LTN1 (E3 ubiquitin-protein ligase listerin) in Gallus gallus

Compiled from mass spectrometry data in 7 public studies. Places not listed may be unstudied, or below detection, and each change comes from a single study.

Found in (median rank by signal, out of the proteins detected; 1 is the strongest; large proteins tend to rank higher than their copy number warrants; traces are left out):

- DT40 cells | no. 2000 of 5100 (2 studies, 1600 to 2500)
- midbrain | no. 2400 of 5800 (1 study)
- bursa of Fabricius (Gallus gallus with Reticuloendotheliosis virus) | no. 2600 of 5600 (1 study)
- liver | no. 2900 of 5300 (1 study)
- chondrogenic micromass culture | no. 3300 of 5900 (1 study)

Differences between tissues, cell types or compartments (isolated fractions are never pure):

- Gallus gallus embryo cells | migrasomes (trypsin) vs cell body | 1.3-fold lower (n=2)